## CELE_Y65B4A.6, RNA helicase, Caenorhabditis elegans [Q9BL61]

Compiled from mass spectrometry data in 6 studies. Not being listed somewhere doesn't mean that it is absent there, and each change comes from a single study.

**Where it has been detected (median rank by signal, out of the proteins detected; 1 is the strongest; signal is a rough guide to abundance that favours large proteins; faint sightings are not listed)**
• gonad: rank 200 of 2500 (1 study)
• whole organism: rank 680 of 4100 (2 studies, 650 to 700)
• intestine: rank 500 of 2100 (1 study)
• germline: rank 420 of 720 (1 study)
• dauer larva: rank 1600 of 3100 (1 study)
• larva: rank 2300 of 3300 (1 study)

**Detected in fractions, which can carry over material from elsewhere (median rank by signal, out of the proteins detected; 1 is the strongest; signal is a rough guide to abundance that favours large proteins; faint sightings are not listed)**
• whole-animal lysate, soluble fraction: rank 530 of 4000 (1 study)
• whole-animal lysate, insoluble fraction: rank 650 of 2700 (1 study)

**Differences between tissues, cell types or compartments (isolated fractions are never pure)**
• gonad vs intestine, single-worm tissue — Caenorhabditis elegans — 2.6x higher (n=6)
• gonad vs intestine, tissue pooled from five worms — Caenorhabditis elegans — 1.9x higher (n=4)
• gonad vs intestine — Caenorhabditis elegans — 4.4x higher (n=3)